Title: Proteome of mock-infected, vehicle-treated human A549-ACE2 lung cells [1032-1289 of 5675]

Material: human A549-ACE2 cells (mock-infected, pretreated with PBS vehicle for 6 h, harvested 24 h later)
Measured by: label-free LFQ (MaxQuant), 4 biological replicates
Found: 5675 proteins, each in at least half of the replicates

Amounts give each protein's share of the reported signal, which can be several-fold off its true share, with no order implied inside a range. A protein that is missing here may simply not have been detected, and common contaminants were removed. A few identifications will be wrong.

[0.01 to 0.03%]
AATF
ABCF2
ACADVL
ACO2
ADRM1
ADSL
ADSS2
AGPS
AKR7A2
ALDH18A1
ALDH1B1
ALDH3A2
ANXA7
API5
APP
ARCN1
ARFGAP1
ARHGAP1
ARL6IP5
ARPC5
ASNS
ATL3
ATP1B1
ATP5PD
AUP1
BAG6
BID
BRIX1
CALD1
CBR3
CBX5
CCAR2
CCDC47
CD81
CDC42BPA
CDK12
CEP350
CHCHD4
CHLSN
CHMP2B
CHMP4A
CHMP4B
CIAPIN1
CKAP5
CLINT1
CLU
CMPK1
CNBP
COG4
COMT
COPB2
COPE
COPG1
COPS3
CPPED1
CRYBG3
CTBP2
CTNNA1
CYFIP1
DARS2
DBNL
DCTN1
DDX18
DDX42
DDX46
DDX54
DHX16
DMAC1
DNAJA2
DNM1
DNMT1
DTD1
DYNC1LI1
EIF2A
EIF4G2
EMD
EML4
ERGIC1
ERO1A
ETF1
FADS2
FAM107B
FDXR
FH
FLOT2
GAR1
GIPC1
GLRX
GMFB
GNAI2
GNAS
GNG12
GPC1
GPD2
GRN
GRSF1
GSS
HARS1
HAT1
HCFC1
HDAC1
HEXIM1
HINT2
HP1BP3
HS1BP3
HSBP1
HSD17B12
HTATIP2
IDE
IDI1
IGF2R
IGFBP4
IL18
IRF2BP2
ITGA3
KIFC1
KTN1
LAMP1
LAMP2
LAMTOR5
LANCL1
LETM1
LMAN2
LMNB2
LRRC47
LSM14A
LSM8
LYPLA1
MAGOH/MAGOHB
MAP4K3
MID1
MIX23
MLEC
MORC4
MPRIP
MPZL1
MRPS2
MRTO4
MT2A/MT1X/MT1G
MTREX
NAA15
NANS
NAT10
NBEAL1
NDUFS1
NDUFS2
NIBAN2
NOP58
NPTN
NT5C2
NUCB1
NUDT21
NUMA1
NUP133
NUP62
PAK2
PBK
PCMT1
PCNP
PCYOX1
PDAP1
PDHA1
PDHB
PFDN1
PFDN2
PFN2
PGRMC2
PHF5A
POLR1E
PPME1
PPP1R14B
PPP5C
PRMT5
PRNP
PROCR
PRPSAP2
PSMD5
PSMD8
PSMD9
QARS1
RANGAP1
RBM25
RCC1
RCN2
RFC2
RHOG
RMC1
RPA2
RPL37
RPL7L1
RTN4RL2
S100A16
S100P
SAR1B
SCAMP2
SCARB2
SCFD1
SCO1
SCRN1
SEC13
SEC61A1
SEPTIN7
SERPINB6
SF3A1
SH3BGRL3
SLC35F6
SLC6A6
SMS
SMU1
SNRNP40
SNRPA1
SNRPB2
SNX12
SNX8
SPAG9
SPCS2
SPINT2
SRC
SRI
SRP54
STAT3
STT3B
SURF4
SWAP70
SYNGR2
SYPL1
TACO1
TAX1BP3
TFG
TIPRL
TM9SF2
TMED2
TMED9
TMX2
TOMM7
TOP1
TP53I3
TPD52
TPM2
TPR
TRIR
TSPO
TUBA4A
TWF1
TWF2
TXNDC12
UBAP2L
UBE2D2/UBE2D3
UBE2K
UBXN4
UCK2
UQCR10
UQCRQ
USP5
VASP
WBP11
WDR43
ZNRD2